## Pseudomonas aeruginosa eco (Ecotin)

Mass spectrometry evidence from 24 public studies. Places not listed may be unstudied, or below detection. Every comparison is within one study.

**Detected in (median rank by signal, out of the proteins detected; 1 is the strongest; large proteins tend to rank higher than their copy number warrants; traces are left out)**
  cultured cells	#490 of 2700 (17 studies, middle half 350 to 770)
  pellicle biofilm	#430 of 1800 (1 study)
  cultured cells (Pseudomonas aeruginosa with Pseudomonas phage phiKZ)	#860 of 3000 (2 studies, 620 to 1100)
  intracellular in epithelial cells (Pseudomonas aeruginosa with Homo sapiens)	#1200 of 4200 (1 study)
  cultured cells (Pseudomonas aeruginosa with Pseudomonas phage WCHPA-P1)	#1200 of 3400 (1 study)

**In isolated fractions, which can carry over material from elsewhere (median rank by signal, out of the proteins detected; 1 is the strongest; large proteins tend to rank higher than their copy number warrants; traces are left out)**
  cultured cells, culture medium	#120 of 590 (1 study)
  cultured cells, membranes	#510 of 3600 (1 study)
  cultured cells, cell surface	#270 of 930 (1 study)
  cultured cells, soluble fraction	#480 of 2200 (1 study)

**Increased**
  Pseudomonas aeruginosa clinical isolate LESB58 grown in cation-adjusted Mueller-Hinton broth | hydrogen peroxide (2 h) vs untreated 2 h control | 2.8x (n=4)
  Pseudomonas aeruginosa PA14 liquid cultures | 6 h vs 1 h of growth | 2.9x (n=4)
  Pseudomonas aeruginosa PA14 liquid cultures | 10 h vs 1 h of growth | 2.6x (n=4)

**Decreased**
  Pseudomonas aeruginosa clinical isolate LESB58 grown in cation-adjusted Mueller-Hinton broth | aztreonam (4 h) vs untreated 4 h control | 13x (n=4)
  Pseudomonas aeruginosa clinical isolate LESB58 grown in cation-adjusted Mueller-Hinton broth | piperacillin (4 h) vs untreated 4 h control | 6.6x (n=4)
  Pseudomonas aeruginosa cultured in LB medium to early stationary phase | oxaborole-resistant mutant 5 vs wild type | 1.9x (n=4)
  Pseudomonas aeruginosa cultured in LB medium to early stationary phase | oxaborole-resistant mutant 7 vs wild type | 2.1x (n=4)
  Pseudomonas aeruginosa cultured in LB medium to early stationary phase | oxaborole-resistant mutant 10 vs wild type | 2.1x (n=4)
  Pseudomonas aeruginosa cultured in LB medium to early stationary phase | oxaborole-resistant mutant 11 vs wild type | 2x (n=4)
  Pseudomonas aeruginosa UCBPP-PA14 cells in MOPS minimal medium | nutrient-replete growth vs 48 h nitrogen starvation | 2.9x (n=4)